Title: I79_025142 – Tight junction protein ZO-2 in Cricetulus griseus

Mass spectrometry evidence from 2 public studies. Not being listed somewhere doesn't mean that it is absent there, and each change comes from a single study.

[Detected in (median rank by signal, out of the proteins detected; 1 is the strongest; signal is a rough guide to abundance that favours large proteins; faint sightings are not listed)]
* CHO-K1GS cells; rank 1200 of 4700 (1 study)
* CHO-K1 cells; rank 1400 of 5000 (2 studies, 1300 to 1500)

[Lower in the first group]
* stationary phase (168 h) vs exponential growth phase (96 h) [non-antibody-producing CHO-K1GS cells grown in shake-flask culture]: 1.6× (n=4)